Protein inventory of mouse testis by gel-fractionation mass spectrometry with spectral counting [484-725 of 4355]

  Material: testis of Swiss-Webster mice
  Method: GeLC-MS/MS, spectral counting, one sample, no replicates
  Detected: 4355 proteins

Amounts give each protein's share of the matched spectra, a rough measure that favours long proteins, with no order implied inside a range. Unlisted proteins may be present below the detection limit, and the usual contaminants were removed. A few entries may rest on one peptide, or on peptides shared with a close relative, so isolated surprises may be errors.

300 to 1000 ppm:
{"gene": "1700037H04Rik", "protein": "UPF0687 protein C20orf27 homolog"}
{"gene": "1700052N19Rik", "protein": "UPF0364 protein C6orf211 homolog"}
{"gene": "2610507B11Rik", "protein": "UPF0378 protein KIAA0100"}
{"gene": "4932438A13Rik", "protein": "Uncharacterized protein KIAA1109"}
{"gene": "5430411K18Rik", "protein": "UPF0493 protein KIAA1632"}
{"gene": "5730469M10Rik", "protein": "Uncharacterized protein C10orf58 homolog"}
{"gene": "Abcd3", "protein": "ATP-binding cassette sub-family D member 3"}
{"gene": "Abce1", "protein": "ATP-binding cassette sub-family E member 1"}
{"gene": "Acaa1a", "protein": "3-ketoacyl-CoA thiolase A, peroxisomal"}
{"gene": "Acadvl", "protein": "Very long-chain specific acyl-CoA dehydrogenase, mitochondrial"}
{"gene": "Acat1", "protein": "Acetyl-CoA acetyltransferase, mitochondrial"}
{"gene": "Acot7", "protein": "Cytosolic acyl coenzyme A thioester hydrolase"}
{"gene": "Acp1", "protein": "Low molecular weight phosphotyrosine protein phosphatase"}
{"gene": "Acsl6", "protein": "Long-chain-fatty-acid--CoA ligase 6"}
{"gene": "Adam2", "protein": "Disintegrin and metalloproteinase domain-containing protein 2"}
{"gene": "Adsl", "protein": "Adenylosuccinate lyase"}
{"gene": "Ahsg", "protein": "Alpha-2-HS-glycoprotein"}
{"gene": "Ak2", "protein": "Adenylate kinase 2, mitochondrial"}
{"gene": "Aldh1b1", "protein": "Aldehyde dehydrogenase X, mitochondrial"}
{"gene": "Aldh6a1", "protein": "Methylmalonate-semialdehyde/malonate-semialdehyde dehydrogenase [acylating], mitochondrial"}
{"gene": "Aldh9a1", "protein": "4-trimethylaminobutyraldehyde dehydrogenase"}
{"gene": "Ap1b1", "protein": "AP-1 complex subunit beta-1"}
{"gene": "Ap1m1", "protein": "AP-1 complex subunit mu-1"}
{"gene": "Ap3b1", "protein": "AP-3 complex subunit beta-1"}
{"gene": "Arcn1", "protein": "Coatomer subunit delta"}
{"gene": "Arfgef1", "protein": "Brefeldin A-inhibited guanine nucleotide-exchange protein 1"}
{"gene": "Arl3", "protein": "ADP-ribosylation factor-like protein 3"}
{"gene": "Asns", "protein": "Asparagine synthetase [glutamine-hydrolyzing]"}
{"gene": "Aspscr1", "protein": "Tether containing UBX domain for GLUT4"}
{"gene": "Atp1a3", "protein": "Sodium/potassium-transporting ATPase subunit alpha-3"}
{"gene": "Atp2a1", "protein": "Sarcoplasmic/endoplasmic reticulum calcium ATPase 1"}
{"gene": "Atp5f1", "protein": "ATP synthase subunit b, mitochondrial"}
{"gene": "Atxn10", "protein": "Ataxin-10"}
{"gene": "AU014645", "protein": "Nuclear cap-binding protein subunit 1"}
{"gene": "B230339M05Rik", "protein": "Novel protein"}
{"gene": "C230096C10Rik", "protein": "Uncharacterized protein KIAA0090"}
{"gene": "Cadm1", "protein": "Cell adhesion molecule 1"}
{"gene": "Catsperb", "protein": "Cation channel sperm-associated auxiliary subunit beta"}
{"gene": "Cfh", "protein": "Complement factor H"}
{"gene": "Cfl1", "protein": "Cofilin-1"}
{"gene": "Ciapin1", "protein": "Anamorsin"}
{"gene": "Clu", "protein": "Clusterin"}
{"gene": "Cndp2", "protein": "Cytosolic non-specific dipeptidase"}
{"gene": "Cops4", "protein": "COP9 signalosome complex subunit 4"}
{"gene": "Cotl1", "protein": "Coactosin-like protein"}
{"gene": "Cox4i1", "protein": "Cytochrome c oxidase subunit 4 isoform 1, mitochondrial"}
{"gene": "Crat", "protein": "Carnitine O-acetyltransferase"}
{"gene": "Csde1", "protein": "Cold shock domain-containing protein E1"}
{"gene": "Ctnnd1", "protein": "Catenin delta-1"}
{"gene": "Cul5", "protein": "Cullin-5"}
{"gene": "Cyb5r3", "protein": "NADH-cytochrome b5 reductase 3"}
{"gene": "D030016E14Rik", "protein": "UPF0636 protein C4orf41 homolog"}
{"gene": "D10Wsu52e", "protein": "UPF0027 protein C22orf28 homolog"}
{"gene": "Ddx6", "protein": "Probable ATP-dependent RNA helicase DDX6"}
{"gene": "Dmxl1", "protein": "DmX-like protein 1"}
{"gene": "Dnahc7l", "protein": "similar to hCG1779312"}
{"gene": "Dock1", "protein": "Dedicator of cytokinesis protein 1"}
{"gene": "Dpysl3", "protein": "Dihydropyrimidinase-related protein 3"}
{"gene": "Dstn", "protein": "Destrin"}
{"gene": "Eef1d", "protein": "Elongation factor 1-delta"}
{"gene": "Eif2s1", "protein": "Eukaryotic translation initiation factor 2 subunit 1"}
{"gene": "Eif3d", "protein": "Eukaryotic translation initiation factor 3 subunit D"}
{"gene": "Eif3g", "protein": "Eukaryotic translation initiation factor 3 subunit G"}
{"gene": "Eif3l", "protein": "Eukaryotic translation initiation factor 3 subunit L"}
{"gene": "Eif4a2", "protein": "Eukaryotic initiation factor 4A-II"}
{"gene": "Eif4g2", "protein": "Eukaryotic translation initiation factor 4 gamma 2"}
{"gene": "Epb4.1l3", "protein": "Band 4.1-like protein 3"}
{"gene": "Erlin2", "protein": "Erlin-2"}
{"gene": "Esd", "protein": "S-formylglutathione hydrolase"}
{"gene": "Etfa", "protein": "Electron transfer flavoprotein subunit alpha, mitochondrial"}
{"gene": "Fabp5", "protein": "Fatty acid-binding protein 5"}
{"gene": "Fam49b", "protein": "Protein FAM49B"}
{"gene": "Farsb", "protein": "Phenylalanine--tRNA ligase beta subunit"}
{"gene": "Fdxr", "protein": "NADPH:adrenodoxin oxidoreductase, mitochondrial"}
{"gene": "Fgb", "protein": "Fibrinogen beta chain"}
{"gene": "Flnc", "protein": "Filamin-C"}
{"gene": "Fyco1", "protein": "FYVE and coiled-coil domain-containing protein 1"}
{"gene": "Gamt", "protein": "Guanidinoacetate N-methyltransferase"}
{"gene": "Gars", "protein": "Glycyl-tRNA synthetase"}
{"gene": "Gemin5", "protein": "Gem-associated protein 5"}
{"gene": "Glrx3", "protein": "Glutaredoxin-3"}
{"gene": "Glud1", "protein": "Glutamate dehydrogenase 1, mitochondrial"}
{"gene": "Glul", "protein": "Glutamine synthetase"}
{"gene": "Gm14456", "protein": "Translationally-controlled tumor protein"}
{"gene": "Gm6180", "protein": "similar to Cofilin-1 (Cofilin, non-muscle isoform) isoform 1"}
{"gene": "Gm9816", "protein": "similar to G protein pathway suppressor 1"}
{"gene": "Gnb1", "protein": "Guanine nucleotide-binding protein G(I)/G(S)/G(T) subunit beta-1"}
{"gene": "Gnb2l1", "protein": "Guanine nucleotide-binding protein subunit beta-2-like 1"}
{"gene": "Gnpda1", "protein": "Glucosamine-6-phosphate deaminase 1"}
{"gene": "Golga2", "protein": "Golgin subfamily A member 2"}
{"gene": "Got2", "protein": "Aspartate aminotransferase, mitochondrial"}
{"gene": "Gpx4", "protein": "Phospholipid hydroperoxide glutathione peroxidase GPX4"}
{"gene": "Gstm6", "protein": "Glutathione S-transferase Mu 6"}
{"gene": "Gstm7", "protein": "Glutathione S-transferase Mu 7"}
{"gene": "Hagh", "protein": "Hydroxyacylglutathione hydrolase, mitochondrial"}
{"gene": "Hdgf", "protein": "Hepatoma-derived growth factor"}
{"gene": "Hdgfl1", "protein": "Hepatoma-derived growth factor"}
{"gene": "Herc1", "protein": "hect (homologous to the E6-AP (UBE3A) carboxyl terminus) domain and RCC1 (CHC1)-like domain (RLD) 1"}
{"gene": "Herc4", "protein": "Probable E3 ubiquitin-protein ligase HERC4"}
{"gene": "Hk1", "protein": "Hexokinase-1"}
{"gene": "Hk2", "protein": "Hexokinase-2"}
{"gene": "Hmgb2", "protein": "High mobility group protein B2"}
{"gene": "Hnrnpf", "protein": "Heterogeneous nuclear ribonucleoprotein F"}
{"gene": "Hnrnpl", "protein": "Heterogeneous nuclear ribonucleoprotein L"}
{"gene": "Hnrpll", "protein": "Heterogeneous nuclear ribonucleoprotein L-like"}
{"gene": "Hprt1", "protein": "Hypoxanthine-guanine phosphoribosyltransferase"}
{"gene": "Hsph1", "protein": "Heat shock protein 105 kDa"}
{"gene": "Iars2", "protein": "Isoleucine--tRNA ligase, mitochondrial"}
{"gene": "Ikbkap", "protein": "Elongator complex protein 1"}
{"gene": "Impdh2", "protein": "Inosine-5'-monophosphate dehydrogenase 2"}
{"gene": "Ints1", "protein": "Integrator complex subunit 1"}
{"gene": "IPI00762122", "protein": "462 kDa protein"}
{"gene": "Ipo9", "protein": "Importin-9"}
{"gene": "Itih4", "protein": "Inter alpha-trypsin inhibitor, heavy chain 4"}
{"gene": "Kdm3a", "protein": "Lysine-specific demethylase 3A"}
{"gene": "Kif21a", "protein": "Kinesin-like protein KIF21A"}
{"gene": "Lig1", "protein": "DNA ligase 1"}
{"gene": "LOC100045999", "protein": "GTP-binding nuclear protein Ran"}
{"gene": "LOC100046081", "protein": "Ubiquitin thioesterase OTUB1"}
{"gene": "LOC100046344", "protein": "Nucleoside diphosphate kinase A"}
{"gene": "LOC100047429", "protein": "ATP synthase subunit O, mitochondrial"}
{"gene": "LOC674677", "protein": "WD repeat domain 65"}
{"gene": "Lrrc37a", "protein": "hypothetical protein"}
{"gene": "Lrrc46", "protein": "Leucine-rich repeat-containing protein 46"}
{"gene": "Lta4h", "protein": "Leukotriene A-4 hydrolase"}
{"gene": "Mapk1", "protein": "Mitogen-activated protein kinase 1"}
{"gene": "Mat2a", "protein": "S-adenosylmethionine synthase isoform type-2"}
{"gene": "Matr3", "protein": "Matrin-3"}
{"gene": "Mcm2", "protein": "DNA replication licensing factor MCM2"}
{"gene": "Mcm3", "protein": "DNA replication licensing factor MCM3"}
{"gene": "Mcm6", "protein": "DNA replication licensing factor MCM6"}
{"gene": "Mcm7", "protein": "DNA replication licensing factor MCM7"}
{"gene": "Mdc1", "protein": "Mediator of DNA damage checkpoint protein 1"}
{"gene": "Me2", "protein": "NAD-dependent malic enzyme, mitochondrial"}
{"gene": "Mon2", "protein": "Protein MON2 homolog"}
{"gene": "Msn", "protein": "Moesin"}
{"gene": "Mtch2", "protein": "Mitochondrial carrier homolog 2"}
{"gene": "Mthfd1", "protein": "C-1-tetrahydrofolate synthase, cytoplasmic"}
{"gene": "Mylk", "protein": "Myosin light chain kinase, smooth muscle"}
{"gene": "Myo6", "protein": "Unconventional myosin-VI"}
{"gene": "Myo7a", "protein": "Unconventional myosin-VIIa"}
{"gene": "Myof", "protein": "Myoferlin"}
{"gene": "Nae1", "protein": "NEDD8-activating enzyme E1 regulatory subunit"}
{"gene": "Napa", "protein": "Alpha-soluble NSF attachment protein"}
{"gene": "Narg1", "protein": "NMDA receptor-regulated protein 1"}
{"gene": "Ndufs2", "protein": "NADH dehydrogenase [ubiquinone] iron-sulfur protein 2, mitochondrial"}
{"gene": "Ndufv1", "protein": "NADH dehydrogenase [ubiquinone] flavoprotein 1, mitochondrial"}
{"gene": "Nedd4", "protein": "E3 ubiquitin-protein ligase NEDD4"}
{"gene": "Nf1", "protein": "Neurofibromin"}
{"gene": "Nsfl1c", "protein": "NSFL1 cofactor p47"}
{"gene": "Nsun2", "protein": "RNA cytosine C(5)-methyltransferase NSUN2"}
{"gene": "Nt5c2", "protein": "Cytosolic purine 5'-nucleotidase"}
{"gene": "Nup93", "protein": "Nuclear pore complex protein Nup93"}
{"gene": "Oat", "protein": "Ornithine aminotransferase, mitochondrial"}
{"gene": "Ogdhl", "protein": "oxoglutarate dehydrogenase-like"}
{"gene": "Ola1", "protein": "Obg-like ATPase 1"}
{"gene": "Pabpc2", "protein": "poly A binding protein, cytoplasmic 2"}
{"gene": "Pacs1", "protein": "Phosphofurin acidic cluster sorting protein 1"}
{"gene": "Pcbp2", "protein": "Poly(rC)-binding protein 2"}
{"gene": "Pcca", "protein": "Propionyl-CoA carboxylase alpha chain, mitochondrial"}
{"gene": "Pdhb", "protein": "Pyruvate dehydrogenase E1 component subunit beta, mitochondrial"}
{"gene": "Pdia5", "protein": "Protein disulfide-isomerase A5"}
{"gene": "Pfkm", "protein": "ATP-dependent 6-phosphofructokinase, muscle type"}
{"gene": "Pgrmc1", "protein": "Membrane-associated progesterone receptor component 1"}
{"gene": "Phb", "protein": "Prohibitin"}
{"gene": "Phgdh", "protein": "D-3-phosphoglycerate dehydrogenase"}
{"gene": "Polr2a", "protein": "DNA-directed RNA polymerase II subunit RPB1"}
{"gene": "Ppib", "protein": "Peptidyl-prolyl cis-trans isomerase B"}
{"gene": "Ppm1g", "protein": "Protein phosphatase 1G"}
{"gene": "Ppp1r7", "protein": "Protein phosphatase 1 regulatory subunit 7"}
{"gene": "Ppp2r1b", "protein": "Serine/threonine-protein phosphatase 2A 65 kDa regulatory subunit A beta isoform"}
{"gene": "Ppp2r4", "protein": "Serine/threonine-protein phosphatase 2A regulatory subunit B'"}
{"gene": "Ppp5c", "protein": "Serine/threonine-protein phosphatase 5"}
{"gene": "Prdx3", "protein": "Thioredoxin-dependent peroxide reductase, mitochondrial"}
{"gene": "Prdx4", "protein": "Peroxiredoxin-4"}
{"gene": "Prdx6", "protein": "Peroxiredoxin-6"}
{"gene": "Prkaca", "protein": "cAMP-dependent protein kinase catalytic subunit alpha"}
{"gene": "Prmt1", "protein": "Protein arginine N-methyltransferase 1"}
{"gene": "Prmt5", "protein": "Protein arginine N-methyltransferase 5"}
{"gene": "Psma1", "protein": "Proteasome subunit alpha type-1"}
{"gene": "Psma4", "protein": "Proteasome subunit alpha type-4"}
{"gene": "Psma6", "protein": "Proteasome subunit alpha type-6"}
{"gene": "Psmb1", "protein": "Proteasome subunit beta type-1"}
{"gene": "Psmb4", "protein": "Proteasome subunit beta type-4"}
{"gene": "Psmb6", "protein": "Proteasome subunit beta type-6"}
{"gene": "Psmc4", "protein": "26S proteasome regulatory subunit 6B"}
{"gene": "Psmd12", "protein": "26S proteasome non-ATPase regulatory subunit 12"}
{"gene": "Psmd6", "protein": "26S proteasome non-ATPase regulatory subunit 6"}
{"gene": "Ptplad1", "protein": "Protein tyrosine phosphatase-like protein PTPLAD1"}
{"gene": "Rab10", "protein": "Ras-related protein Rab-10"}
{"gene": "Rab2a", "protein": "Ras-related protein Rab-2A"}
{"gene": "Rhoc", "protein": "Rho-related GTP-binding protein RhoC"}
{"gene": "Rnh1", "protein": "Ribonuclease inhibitor"}
{"gene": "Rnls", "protein": "Renalase"}
{"gene": "Ropn1", "protein": "Ropporin-1"}
{"gene": "Ropn1l", "protein": "Ropporin-1-like protein"}
{"gene": "Rps19", "protein": "Small ribosomal subunit protein eS19"}
{"gene": "Rshl1", "protein": "Radial spoke head-like protein 1"}
{"gene": "Ruvbl2", "protein": "RuvB-like 2"}
{"gene": "Sec23a", "protein": "Protein transport protein Sec23A"}
{"gene": "Sec24c", "protein": "Sec24 related gene family, member C"}
{"gene": "Selenbp2", "protein": "Selenium-binding protein 2"}
{"gene": "Sept2", "protein": "Septin-2"}
{"gene": "Set", "protein": "Protein SET"}
{"gene": "Sf3b2", "protein": "Splicing factor 3B subunit 2"}
{"gene": "Skp1a", "protein": "S-phase kinase-associated protein 1"}
{"gene": "Slc3a2", "protein": "Amino acid transporter heavy chain SLC3A2"}
{"gene": "Smc4", "protein": "Structural maintenance of chromosomes protein 4"}
{"gene": "Sod1", "protein": "Superoxide dismutase [Cu-Zn]"}
{"gene": "Sod2", "protein": "Superoxide dismutase [Mn], mitochondrial"}
{"gene": "Spag9", "protein": "C-Jun-amino-terminal kinase-interacting protein 4"}
{"gene": "Spata5", "protein": "Spata5 protein"}
{"gene": "St13", "protein": "Hsc70-interacting protein"}
{"gene": "Stim1", "protein": "Stromal interaction molecule 1"}
{"gene": "Stt3b", "protein": "Dolichyl-diphosphooligosaccharide--protein glycosyltransferase subunit STT3B"}
{"gene": "Suclg1", "protein": "Succinate--CoA ligase [ADP/GDP-forming] subunit alpha, mitochondrial"}
{"gene": "Supt6h", "protein": "Transcription elongation factor SPT6"}
{"gene": "Sympk", "protein": "Symplekin"}
{"gene": "Synj1", "protein": "Synaptojanin-1"}
{"gene": "Tagln", "protein": "Transgelin"}
{"gene": "Tardbp", "protein": "TAR DNA-binding protein 43"}
{"gene": "Tars", "protein": "Threonyl-tRNA synthetase, cytoplasmic"}
{"gene": "Tbca", "protein": "Tubulin-specific chaperone A"}
{"gene": "Tdrd7", "protein": "Tudor domain-containing protein 7"}
{"gene": "Tfrc", "protein": "Transferrin receptor protein 1"}
{"gene": "Tktl2", "protein": "Transketolase-like protein 2"}
{"gene": "Tpi1", "protein": "Triosephosphate isomerase"}
{"gene": "Trap1", "protein": "Heat shock protein 75 kDa, mitochondrial"}
{"gene": "Trip11", "protein": "thyroid hormone receptor interactor 11"}
{"gene": "Trp53bp1", "protein": "transformation related protein 53 binding protein 1"}
{"gene": "Try4", "protein": "Trypsin-4"}
{"gene": "Tuba3a", "protein": "Tubulin alpha-3 chain"}
{"gene": "Tufm", "protein": "Elongation factor Tu, mitochondrial"}
{"gene": "Uba3", "protein": "NEDD8-activating enzyme E1 catalytic subunit"}
{"gene": "Ube2v1", "protein": "Ubiquitin-conjugating enzyme E2 variant 1"}
{"gene": "Ube4a", "protein": "Ubiquitin conjugation factor E4 A"}
{"gene": "Vdac1", "protein": "Non-selective voltage-gated ion channel VDAC1"}
{"gene": "Vdac3", "protein": "Non-selective voltage-gated ion channel VDAC3"}
{"gene": "Vps13d", "protein": "Vacuolar protein sorting 13D"}
{"gene": "Wdr1", "protein": "WD repeat-containing protein 1"}
{"gene": "Ybx1", "protein": "Y-box-binding protein 1"}
{"gene": "Zan", "protein": "Zonadhesin"}